## PSMC5, 26S proteasome regulatory subunit 8 in Equus caballus [A0A3Q2GWC1]

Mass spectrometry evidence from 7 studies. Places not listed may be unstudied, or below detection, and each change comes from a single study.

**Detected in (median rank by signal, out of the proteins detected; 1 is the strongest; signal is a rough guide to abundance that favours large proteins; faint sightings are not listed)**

- right ventricle; #590 of 4600 (1 study)
- right atrium; #750 of 3900 (2 studies, 550 to 960)
- left ventricle; #790 of 3600 (2 studies, 560 to 1000)
- superficial digital flexor tendon; #950 of 4600 (1 study)
- deep digital flexor tendon; #920 of 3900 (1 study)
- myofibroblasts; #860 of 3200 (1 study)
- articular cartilage; #830 of 3000 (1 study)
- common digital extensor tendon; #950 of 3800 (1 study)
- left atrium; #980 of 3100 (3 studies, 590 to 1100)
- endometrium; #980 of 2000 (1 study)